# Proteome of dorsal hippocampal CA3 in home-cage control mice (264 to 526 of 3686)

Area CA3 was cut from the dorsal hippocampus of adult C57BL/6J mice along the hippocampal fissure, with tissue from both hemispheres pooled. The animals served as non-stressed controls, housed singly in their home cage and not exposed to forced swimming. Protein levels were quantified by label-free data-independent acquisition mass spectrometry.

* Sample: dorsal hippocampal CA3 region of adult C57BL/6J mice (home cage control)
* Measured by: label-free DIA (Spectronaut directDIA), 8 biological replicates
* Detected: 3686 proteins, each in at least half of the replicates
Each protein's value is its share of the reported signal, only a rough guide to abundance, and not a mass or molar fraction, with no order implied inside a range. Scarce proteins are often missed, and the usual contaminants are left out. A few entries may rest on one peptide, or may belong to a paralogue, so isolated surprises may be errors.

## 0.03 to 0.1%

| gene | description |
| --- | --- |
| Aak1 | AP2-associated protein kinase 1 |
| Aars1 | Alanine--tRNA ligase, cytoplasmic |
| Acly | ATP-citrate synthase |
| Acot13 | Acyl-coenzyme A thioesterase 13 |
| Acot7 | Cytosolic acyl coenzyme A thioester hydrolase |
| Actn1 | Alpha-actinin-1 |
| Actr2 | Actin-related protein 2 |
| Add2 | Beta-adducin |
| Ahcyl1 | S-adenosylhomocysteine hydrolase-like protein 1 |
| Ahsa1 | Activator of 90 kDa heat shock protein ATPase homolog 1 |
| Ak3 | GTP:AMP phosphotransferase AK3, mitochondrial |
| Ak5 | Adenylate kinase isoenzyme 5 |
| Akr1a1 | Aldo-keto reductase family 1 member A1 |
| Akr1b1 | Aldo-keto reductase family 1 member B1 |
| Aldh2 | Aldehyde dehydrogenase, mitochondrial |
| Anks1b | Ankyrin repeat and sterile alpha motif domain-containing protein 1B |
| Anxa5 | Annexin A5 |
| Anxa6 | Annexin A6 |
| Ap2a2 | AP-2 complex subunit alpha-2 |
| Ap2s1 | AP-2 complex subunit sigma |
| Ap3b2 | AP-3 complex subunit beta-2 |
| Ap3d1 | AP-3 complex subunit delta-1 |
| Apoe | Apolipoprotein E |
| Arhgap1 | Rho GTPase-activating protein 1 |
| Arpc5l | Actin-related protein 2/3 complex subunit 5-like protein |
| Asrgl1 | Isoaspartyl peptidase/L-asparaginase |
| Atp1b2 | Sodium/potassium-transporting ATPase subunit beta-2 |
| Atp2b2 | Plasma membrane calcium-transporting ATPase 2 |
| Atp5mk | ATP synthase F(0) complex subunit k, mitochondrial |
| Atp5pb | ATP synthase peripheral stalk subunit b, mitochondrial |
| Atp6v1c1 | V-type proton ATPase subunit C 1 |
| Atp6v1d | V-type proton ATPase subunit D |
| Atp6v1f | V-type proton ATPase subunit F |
| Atp8a1 | Phospholipid-transporting ATPase IA |
| Auh | Methylglutaconyl-CoA hydratase, mitochondrial |
| Bdh1 | D-beta-hydroxybutyrate dehydrogenase, mitochondrial |
| Cacna2d1 | Voltage-dependent calcium channel subunit alpha-2/delta-1 |
| Cadm3 | Cell adhesion molecule 3 |
| Cadps | Calcium-dependent secretion activator 1 |
| Cand1 | Cullin-associated NEDD8-dissociated protein 1 |
| Canx | Calnexin |
| Cap1 | Adenylyl cyclase-associated protein 1 |
| Cap2 | Adenylyl cyclase-associated protein 2 |
| Cbr1 | Carbonyl reductase [NADPH] 1 |
| Cct2 | T-complex protein 1 subunit beta |
| Cct8 | T-complex protein 1 subunit theta |
| Cdc42 | Cell division control protein 42 homolog |
| Cfl2 | Cofilin-2 |
| Cisd1 | CDGSH iron-sulfur domain-containing protein 1 |
| Cldn11 | Claudin-11 |
| Clta | Clathrin light chain A |
| Cltb | Clathrin light chain B |
| Cmpk1 | UMP-CMP kinase |
| Cndp2 | Cytosolic non-specific dipeptidase |
| Cnrip1 | CB1 cannabinoid receptor-interacting protein 1 |
| Cntnap1 | Contactin-associated protein 1 |
| Coro2a | Coronin-2A |
| Csrp1 | Cysteine and glycine-rich protein 1 |
| Ctsd | Cathepsin D |
| Cttn | Src substrate cortactin |
| Cyfip2 | Cytoplasmic FMR1-interacting protein 2 |
| Dbn1 | Drebrin |
| Dclk1 | Serine/threonine-protein kinase DCLK1 |
| Ddt | D-dopachrome decarboxylase |
| Ddx1 | ATP-dependent RNA helicase DDX1 |
| Ddx5 | Probable ATP-dependent RNA helicase DDX5 |
| Dmtn | Dematin |
| Dmxl2 | DmX-like protein 2 |
| Dnaja2 | DnaJ homolog subfamily A member 2 |
| Dnajc6 | Auxilin |
| Dpysl3 | Dihydropyrimidinase-related protein 3 |
| Dpysl4 | Dihydropyrimidinase-related protein 4 |
| Dstn | Destrin |
| Dync1h1 | Cytoplasmic dynein 1 heavy chain 1 |
| Echs1 | Enoyl-CoA hydratase, mitochondrial |
| Eef1a1 | Elongation factor 1-alpha 1 |
| Eef1a2 | Elongation factor 1-alpha 2 |
| Eef1g | Elongation factor 1-gamma |
| Eef2 | Elongation factor 2 |
| Epb41l3 | Band 4.1-like protein 3 |
| Epdr1 | Mammalian ependymin-related protein 1 |
| Esd | S-formylglutathione hydrolase |
| Etfb | Electron transfer flavoprotein subunit beta |
| Fh | Fumarate hydratase, mitochondrial |
| Fkbp1a | Peptidyl-prolyl cis-trans isomerase FKBP1A |
| Fn3k | Fructosamine-3-kinase |
| Fscn1 | Fascin |
| Gatd3 | Glutamine amidotransferase-like class 1 domain-containing protein 3, mitochondrial |
| Gda | Guanine deaminase |
| Gdi2 | Rab GDP dissociation inhibitor beta |
| Git1 | ARF GTPase-activating protein GIT1 |
| Gls | Glutaminase kidney isoform, mitochondrial |
| Gnai1 | Guanine nucleotide-binding protein G(i) subunit alpha-1 |
| Gnal | Guanine nucleotide-binding protein G(olf) subunit alpha |
| Gnaq | Guanine nucleotide-binding protein G(q) subunit alpha |
| Gnaz | Guanine nucleotide-binding protein G(z) subunit alpha |
| Gpd1 | Glycerol-3-phosphate dehydrogenase [NAD(+)], cytoplasmic |
| Gpd1l | Glycerol-3-phosphate dehydrogenase 1-like protein |
| Gphn | Gephyrin |
| Grhpr | Glyoxylate reductase/hydroxypyruvate reductase |
| Gria2 | Glutamate receptor 2 |
| Gsk3b | Glycogen synthase kinase-3 beta |
| Gstm5 | Glutathione S-transferase Mu 5 |
| Gsto1 | Glutathione S-transferase omega-1 |
| Hadhb | Trifunctional enzyme subunit beta, mitochondrial |
| Hapln1 | Hyaluronan and proteoglycan link protein 1 |
| Hnrnpa3 | Heterogeneous nuclear ribonucleoprotein A3 |
| Hnrnpc | Heterogeneous nuclear ribonucleoproteins C1/C2 |
| Hnrnpd | Heterogeneous nuclear ribonucleoprotein D0 |
| Hnrnpu | Heterogeneous nuclear ribonucleoprotein U |
| Homer1 | Homer protein homolog 1 |
| Hpca | Neuron-specific calcium-binding protein hippocalcin |
| Hpcal4 | Hippocalcin-like protein 4 |
| Hspa12a | Heat shock 70 kDa protein 12A |
| Hspa2 | Heat shock-related 70 kDa protein 2 |
| Hspa4 | Heat shock 70 kDa protein 4 |
| Hspa4l | Heat shock 70 kDa protein 4L |
| Hspa5 | Endoplasmic reticulum chaperone BiP |
| Hsph1 | Heat shock protein 105 kDa |
| Idh1 | Isocitrate dehydrogenase [NADP] cytoplasmic |
| Immt | MICOS complex subunit Mic60 |
| Kif2a | Kinesin-like protein KIF2A |
| Kpnb1 | Importin subunit beta-1 |
| Lgi1 | Leucine-rich glioma-inactivated protein 1 |
| Ly6h | Lymphocyte antigen 6H |
| Map2k1 | Dual specificity mitogen-activated protein kinase kinase 1 |
| Map4 | Microtubule-associated protein 4 |
| Map6 | Microtubule-associated protein 6 |
| Mapre3 | Microtubule-associated protein RP/EB family member 3 |
| Mgll | Monoglyceride lipase |
| Mrpl46 | Large ribosomal subunit protein mL46 |
| Myl12b | Myosin regulatory light chain 12B |
| Myo5a | Unconventional myosin-Va |
| Naxe | NAD(P)H-hydrate epimerase |
| Ncan | Neurocan core protein |
| Nckap1 | Nck-associated protein 1 |
| Ndrg2 | Protein NDRG2 |
| Ndufa12 | NADH dehydrogenase [ubiquinone] 1 alpha subcomplex subunit 12 |
| Ndufa13 | NADH dehydrogenase [ubiquinone] 1 alpha subcomplex subunit 13 |
| Ndufa9 | NADH dehydrogenase [ubiquinone] 1 alpha subcomplex subunit 9, mitochondrial |
| Ndufb10 | NADH dehydrogenase [ubiquinone] 1 beta subcomplex subunit 10 |
| Ndufb11 | NADH dehydrogenase [ubiquinone] 1 beta subcomplex subunit 11, mitochondrial |
| Ndufb3 | NADH dehydrogenase [ubiquinone] 1 beta subcomplex subunit 3 |
| Ndufb4 | NADH dehydrogenase [ubiquinone] 1 beta subcomplex subunit 4 |
| Ndufb5 | NADH dehydrogenase [ubiquinone] 1 beta subcomplex subunit 5, mitochondrial |
| Ndufs2 | NADH dehydrogenase [ubiquinone] iron-sulfur protein 2, mitochondrial |
| Ndufs8 | NADH dehydrogenase [ubiquinone] iron-sulfur protein 8, mitochondrial |
| Ndufv1 | NADH dehydrogenase [ubiquinone] flavoprotein 1, mitochondrial |
| Ndufv2 | NADH dehydrogenase [ubiquinone] flavoprotein 2, mitochondrial |
| Necap1 | Adaptin ear-binding coat-associated protein 1 |
| Nfasc | Neurofascin |
| Nherf1 | Na(+)/H(+) exchange regulatory cofactor NHE-RF1 |
| Nipsnap1 | Protein NipSnap homolog 1 |
| Nipsnap2 | Protein NipSnap homolog 2 |
| Nme1 | Nucleoside diphosphate kinase A |
| Nme2 | Nucleoside diphosphate kinase B |
| Npepps | Puromycin-sensitive aminopeptidase |
| Nptx1 | Neuronal pentraxin-1 |
| Ntm | Neurotrimin |
| Nup93 | Nuclear pore complex protein Nup93 |
| Ogdh | 2-oxoglutarate dehydrogenase complex component E1 |
| Ogt | UDP-N-acetylglucosamine--peptide N-acetylglucosaminyltransferase 110 kDa subunit |
| Oplah | 5-oxoprolinase |
| Otub1 | Ubiquitin thioesterase OTUB1 |
| Palm | Paralemmin-1 |
| Pc | Pyruvate carboxylase, mitochondrial |
| Pcmt1 | Protein-L-isoaspartate(D-aspartate) O-methyltransferase |
| Pcsk1n | ProSAAS |
| Pdhx | Pyruvate dehydrogenase protein X component, mitochondrial |
| Pdxp | Chronophin |
| Pfkl | ATP-dependent 6-phosphofructokinase, liver type |
| Pfkm | ATP-dependent 6-phosphofructokinase, muscle type |
| Pfkp | ATP-dependent 6-phosphofructokinase, platelet type |
| Pgm1 | Phosphoglucomutase-1 |
| Pgm2l1 | Glucose 1,6-bisphosphate synthase |
| Pgp | Glycerol-3-phosphate phosphatase |
| Phb2 | Prohibitin-2 |
| Phf24 | PHD finger protein 24 |
| Pi4ka | Phosphatidylinositol 4-kinase alpha |
| Plcb1 | 1-phosphatidylinositol 4,5-bisphosphate phosphodiesterase beta-1 |
| Plcd1 | 1-phosphatidylinositol 4,5-bisphosphate phosphodiesterase delta-1 |
| Pld3 | 5'-3' exonuclease PLD3 |
| Ppib | Peptidyl-prolyl cis-trans isomerase B |
| Ppm1e | Protein phosphatase 1E |
| Ppp1r7 | Protein phosphatase 1 regulatory subunit 7 |
| Ppp3cb | Serine/threonine-protein phosphatase 2B catalytic subunit beta isoform |
| Prkcb | Protein kinase C beta type |
| Prrt1 | Proline-rich transmembrane protein 1 |
| Psap | Prosaposin |
| Psat1 | Phosphoserine aminotransferase |
| Psma1 | Proteasome subunit alpha type-1 |
| Psma4 | Proteasome subunit alpha type-4 |
| Psmb1 | Proteasome subunit beta type-1 |
| Psmb6 | Proteasome subunit beta type-6 |
| Ptpa | Serine/threonine-protein phosphatase 2A activator |
| Purb | Transcriptional regulator protein Pur-beta |
| Rab14 | Ras-related protein Rab-14 |
| Rab1a | Ras-related protein Rab-1A |
| Rab3d | Ras-related protein Rab-3D |
| Rack1 | Small ribosomal subunit protein RACK1 |
| Ran | GTP-binding nuclear protein Ran |
| Rgs17 | Regulator of G-protein signaling 17 |
| Rhob | Rho-related GTP-binding protein RhoB |
| Rph3a | Rabphilin-3A |
| Rpl12 | Large ribosomal subunit protein uL11 |
| Rpl13 | Large ribosomal subunit protein eL13 |
| Rpl18 | Large ribosomal subunit protein eL18 |
| Rpl22 | Large ribosomal subunit protein eL22 |
| Rpl27a | Large ribosomal subunit protein uL15 |
| Rpl6 | Large ribosomal subunit protein eL6 |
| Rpl7 | Large ribosomal subunit protein uL30 |
| Rps13 | Small ribosomal subunit protein uS15 |
| Rps14 | Small ribosomal subunit protein uS11 |
| Rps15a | Small ribosomal subunit protein uS8 |
| Rps18 | Small ribosomal subunit protein uS13 |
| Rps25 | Small ribosomal subunit protein eS25 |
| Rps4x | Small ribosomal subunit protein eS4 |
| Rps6 | Small ribosomal subunit protein eS6 |
| Rps8 | Small ribosomal subunit protein eS8 |
| Rps9 | Small ribosomal subunit protein uS4 |
| Rpsa | Small ribosomal subunit protein uS2 |
| Rtn3 | Reticulon-3 |
| Rufy3 | Protein RUFY3 |
| Ryr2 | Ryanodine receptor 2 |
| Samm50 | Sorting and assembly machinery component 50 homolog |
| Sars1 | Serine--tRNA ligase, cytoplasmic |
| Septin3 | Neuronal-specific septin-3 |
| Sfxn1 | Sideroflexin-1 |
| Sfxn5 | Sideroflexin-5 |
| Sh3glb2 | Endophilin-B2 |
| Sirpa | Tyrosine-protein phosphatase non-receptor type substrate 1 |
| Skp1 | S-phase kinase-associated protein 1 |
| Slc12a5 | Solute carrier family 12 member 5 |
| Slc17a7 | Vesicular glutamate transporter 1 |
| Slc25a11 | Mitochondrial 2-oxoglutarate/malate carrier protein |
| Slc2a3 | Solute carrier family 2, facilitated glucose transporter member 3 |
| Slc4a4 | Electrogenic sodium bicarbonate cotransporter 1 |
| Slc6a1 | Sodium- and chloride-dependent GABA transporter 1 |
| Slc8a2 | Sodium/calcium exchanger 2 |
| Snap91 | Clathrin coat assembly protein AP180 |
| Snca | Alpha-synuclein |
| Snrpg | Small nuclear ribonucleoprotein G |
| St13 | Hsc70-interacting protein |
| Stip1 | Stress-induced-phosphoprotein 1 |
| Suclg1 | Succinate--CoA ligase [ADP/GDP-forming] subunit alpha, mitochondrial |
| Sv2b | Synaptic vesicle glycoprotein 2B |
| Syncrip | Heterogeneous nuclear ribonucleoprotein Q |
| Syngap1 | Ras/Rap GTPase-activating protein SynGAP |
| Synpr | Synaptoporin |
| Taldo1 | Transaldolase |
| Tcp1 | T-complex protein 1 subunit alpha |
| Tmod2 | Tropomodulin-2 |
| Tomm70 | Mitochondrial import receptor subunit TOM70 |
| Tpm3 | Tropomyosin alpha-3 chain |
| Txnl1 | Thioredoxin-like protein 1 |
| Uqcrfs1 | Cytochrome b-c1 complex subunit Rieske, mitochondrial |
| Usp5 | Ubiquitin carboxyl-terminal hydrolase 5 |
| Vamp1 | Vesicle-associated membrane protein 1 |
| Wasf1 | Actin-binding protein WASF1 |
| Wasl | Actin nucleation-promoting factor WASL |
| Wdr7 | WD repeat-containing protein 7 |
| Wipf3 | WAS/WASL-interacting protein family member 3 |
| Yeats2 | YEATS domain-containing protein 2 |